Oxylipins in blood plasma of men with peripheral artery disease before a treadmill test

Plasma was drawn from men with peripheral artery disease and claudication at a baseline visit, before a treadmill exercise test and before a course of supervised walking therapy. A targeted mass spectrometry panel quantified oxylipins against authentic standards. Oxylipins are oxidized fatty acid products made by lipoxygenases, cyclooxygenases and cytochrome P450 epoxygenases, or formed by non-enzymatic oxidation.

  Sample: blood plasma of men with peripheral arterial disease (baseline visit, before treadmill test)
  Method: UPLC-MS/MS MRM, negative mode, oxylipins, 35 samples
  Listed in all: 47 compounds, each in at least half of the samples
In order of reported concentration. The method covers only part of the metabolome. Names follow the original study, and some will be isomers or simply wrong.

Rank,Molecule,Seen in
1,13-HODE,35/35
2,9-HODE,35/35
3,"15,16-DiHODE",35/35
4,"9,10-Epoxystearic acid",35/35
5,9-KODE,35/35
6,12(13)-EpOME,35/35
7,12-HETE,35/35
8,"9,10-DiHOME",35/35
9,NAE 18:1,35/35
10,9(10)-EpOME,35/35
11,12(13)-Ep-9-KODE,35/35
12,"12,13-DiHOME",35/35
13,10-Nitrooleic acid,35/35
14,5-HETE,35/35
15,15(16)-EpODE,35/35
16,13-KODE,35/35
17,13-HOTrE,35/35
18,"9,12,13-TriHOME",35/35
19,17-HDoHE,35/35
20,15-HETE,35/35
21,"19,20-DiHDPA",35/35
22,14-HDoHE,35/35
23,11-HETE,35/35
24,"14,15-DiHETrE",35/35
25,4-HDoHE,35/35
26,8-HETE,35/35
27,"11,12-DiHETrE",35/35
28,9-HETE,35/35
29,9(10)-EpODE,35/35
30,PGF2a,34/35
31,5-HEPE,35/35
32,"14,15-DiHETE",35/35
33,"9,10-DiHODE",35/35
34,6-keto-PGF1a,35/35
35,"8,9-DiHETrE",35/35
36,12-HEPE,35/35
37,"5,6-DiHETrE",35/35
38,14(15)-EpETrE,35/35
39,15-HEPE,35/35
40,"12,13-DiHODE",35/35
41,12(13)-EpODE,35/35
42,5-KETE,35/35
43,9-HEPE,35/35
44,8(9)-EpETrE,34/35
45,11(12)-EpETrE,35/35
46,15-deoxy-PGJ2,35/35
47,PGF2a-EA,18/35

Linoleic acid derivatives lead the list: the hydroxy forms 9- and 13-HODE, the epoxides (EpOMEs) and their diol products (DiHOMEs). Arachidonic acid products such as 12-HETE can be raised by platelet activation during blood handling. Prostaglandins are minor components of this panel.